# Fecal metabolites in mice with DSS-induced colitis compared with untreated controls

For one week, male C57BL/6 mice received 3% dextran sulfate sodium (DSS) in their drinking water, which erodes the colonic epithelium and produces acute colitis. Control mice received PBS. Fecal metabolites were quantified with a targeted, derivatization-based liquid chromatography–tandem mass spectrometry panel.

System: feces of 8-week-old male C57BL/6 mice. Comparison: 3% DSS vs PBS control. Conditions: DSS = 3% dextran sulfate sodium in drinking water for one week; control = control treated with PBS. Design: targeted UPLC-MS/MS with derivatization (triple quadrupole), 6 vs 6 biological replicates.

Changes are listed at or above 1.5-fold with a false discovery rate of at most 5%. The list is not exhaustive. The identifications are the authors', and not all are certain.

Of 226 compounds compared, none was higher and 6 lower in “DSS” than in “control”.

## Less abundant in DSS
Fructose 6-phosphate	19-fold
FA 13:0	3.5-fold
Isolithocholic acid	3.5-fold
Isoallolithocholic acid	3.4-fold
Undecanoic acid	2.3-fold
Pentadecanoic acid	2-fold

Most of the decreases fall on products of gut bacteria. These include the odd-chain fatty acids tridecanoic (13:0) and pentadecanoic (15:0) acid, and the bacterially formed lithocholic acid isomers isolithocholic and isoallolithocholic acid. Fructose 6-phosphate shows the largest drop. Colitis in this model also alters the microbiota, so these shifts may reflect changes in bacterial composition as much as changes in host metabolism.